# Slc2a6 – Solute carrier family 2 member 6, Rattus norvegicus

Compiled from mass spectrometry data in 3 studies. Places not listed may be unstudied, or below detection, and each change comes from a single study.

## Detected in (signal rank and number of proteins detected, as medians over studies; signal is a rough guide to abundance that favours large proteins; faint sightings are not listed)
* cultured neuronal cells [#3200 of 6300 (1 study)]
* spinal cord [#4300 of 7100 (1 study)]
* INS-1E cells [#5800 of 10000 (1 study)]

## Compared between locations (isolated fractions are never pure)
* membrane fraction vs total lysate — Rattus norvegicus INS-1E cells — 1.6x higher (n=3)